Title: Polar metabolites and lipids in human HOG oligodendroglioma cells expressing mutant IDH1 R132H (HILIC positive mode)

HOG human oligodendroglioma cells were engineered to express IDH1 R132H, the mutation most common in lower-grade gliomas. The mutant enzyme converts 2-oxoglutarate to the oncometabolite 2-hydroxyglutarate. Cells received the DMSO vehicle for 24 hours before methanol extraction and HILIC mass spectrometry in positive ion mode.

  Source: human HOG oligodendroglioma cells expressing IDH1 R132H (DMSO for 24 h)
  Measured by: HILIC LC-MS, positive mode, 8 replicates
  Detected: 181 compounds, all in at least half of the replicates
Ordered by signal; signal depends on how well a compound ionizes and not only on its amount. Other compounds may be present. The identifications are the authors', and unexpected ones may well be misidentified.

Metabolite,Found in
Creatine,8/8
Proline,8/8
Phosphorylcholine,8/8
Arginine,8/8
PC 34:1,8/8
Glutathione,8/8
Isoleucine,8/8
Glutamic acid,8/8
CAR 2:0,8/8
Phenylalanine,8/8
PC 36:2,8/8
Leucine,8/8
Lysine,8/8
PC 32:1,8/8
PC 34:2,8/8
Betaine,8/8
LPC 16:0,8/8
CAR 3:0,8/8
LPC 18:1,8/8
Carnitine,8/8
Methionine,8/8
Threonine,8/8
Glutathione disulfide,8/8
Creatinine,8/8
Alanine,8/8
GABA,8/8
LPC 18:0,8/8
NAD+,8/8
Taurine,8/8
Platelet-activating factor,8/8
Histidine,8/8
PC 36:1,8/8
PC 36:4,8/8
Dimethylarginine,8/8
Pantothenic acid,8/8
Nicotinamide,8/8
PC 38:5,8/8
Deoxycarnitine,8/8
Tyrosine,8/8
PE 36:1,8/8
N-Acetylglutamic acid,8/8
Asparagine,8/8
S-Adenosylmethionine,8/8
Val-Lys,8/8
Glycine,8/8
PC 38:4,8/8
Pyridoxal,8/8
Indole-3-acrylic acid,8/8
SM 18:1;O2/16:0,8/8
Tryptophan,8/8
PC 32:0,8/8
Serine,8/8
1-Methylhistidine,8/8
N-Acetyl-2-aminoadipic acid,8/8
5'-Methylthioadenosine,8/8
PC 32:2,8/8
"N6,N6,N6-Trimethyllysine",8/8
Cystathionine,8/8
CAR 5:0,8/8
Trigonelline,8/8
1-Aminocyclopropanecarboxylic acid,8/8
PC 40:6,8/8
PC 40:5,8/8
Sphingosine,8/8
PE 38:1,8/8
Glycerophosphocholine,8/8
SM 18:1;O2/14:0,8/8
Cysteinylglycine,8/8
Hypotaurine,8/8
SM 18:1;O2/18:1,8/8
"N,N-Dimethyllysine",8/8
PE 36:2,8/8
Glu-Pro,8/8
Histamine,8/8
PE 34:1,8/8
PC 36:5,8/8
Asp-Pro,8/8
Adenine,8/8
LPE 18:0,8/8
Argininosuccinic acid,8/8
CAR 4:0;OH,8/8
LPC 18:2,8/8
LPC 17:0,8/8
LPE 18:1,8/8
PC 40:4,8/8
dGMP,8/8
Leu-Pro,8/8
trans-4-Hydroxyproline,8/8
AMP,8/8
S-Adenosylhomocysteine,8/8
CAR 5:0;OH,8/8
Citrulline,8/8
CAR 6:0,8/8
PE 32:0,8/8
Sphinganine,8/8
Ornithine,8/8
SM 18:1;O2/18:0,8/8
PE 38:4,8/8
LPE 16:0,8/8
Homoarginine,8/8
PE 34:2,8/8
Aminoadipic acid,8/8
Glu-Gln,8/8
4-Guanidinobutanoic acid,8/8
Aminoisobutyric acid,8/8
NADP+,8/8
LPE 20:4,8/8
PE 38:3,8/8
PE 36:3,8/8
CAR 16:0,8/8
PE 40:5,8/8
6-Phosphogluconolactone,8/8
LPC 22:4,8/8
Pipecolic acid,8/8
Glucose 1-phosphate,8/8
4-Acetamidobutanoic acid,8/8
Imidazoleacetic acid,8/8
Deoxyguanosine,8/8
Adenosine,8/8
Carnosine,8/8
N-Acetylneuraminic acid,8/8
CAR 8:0,8/8
N-Methylglutamic acid,8/8
CAR 18:1,8/8
5-Hydroxytryptophan,8/8
Urocanic acid,8/8
CAR 6:0;OH,8/8
PE 40:7,8/8
PC 40:8,8/8
Kynurenine,8/8
O-Acetylserine,8/8
PE 38:6,8/8
Agmatine,8/8
dIMP,8/8
Aspartylglucosamine,8/8
Arginyl-alanine,8/8
O-Succinylhomoserine,8/8
Thiamine,8/8
Pyridoxamine,8/8
Met-Leu,8/8
Hypoxanthine,8/8
CAR 14:0,8/8
Hexosamine,8/8
Ser-Arg,8/8
Guanine,8/8
Leucyl-Leucine,8/8
Glutarylcarnitine,8/8
ADP-ribose,8/8
Nicotinamide mononucleotide,8/8
Pyridoxine,8/8
CAR 8:0;OH,8/8
Deoxyadenosine,8/8
N-Acetylhexosamine,8/8
5-Hydroxylysine,8/8
Phosphoethanolamine,8/8
5-Methylcytosine,8/8
Indole,8/8
Thr-Arg,8/8
Alanyltyrosine,8/8
Kynurenic acid,8/8
Phosphoserine,8/8
N-alpha-Acetyllysine,8/8
CAR 12:0,6/8
1-Methyladenosine,8/8
Tyr-Arg,8/8
Anserine,8/8
S-Acetylthioethanolamine,8/8
2-(3-Carboxy-3-aminopropyl)-L-histidine,8/8
Guanidoacetic acid,8/8
CAR 16:1,8/8
dADP,8/8
TDP,8/8
8-Aminocaprylic acid,8/8
Guanosine,8/8
3-Methyladenine,8/8
Thymidine,8/8
2-Aminoethylphosphonic acid,6/8
2-Quinolinecarboxylic acid,8/8
PC 44:8,5/8
Diphthamide,6/8
Formylglycine,4/8

Creatine, proline, phosphorylcholine, arginine and glutathione dominate, together with phosphatidylcholines and acetylcarnitine. 2-Hydroxyglutarate, the hallmark product of the mutant enzyme, is an acid and is not captured in this positive-mode list.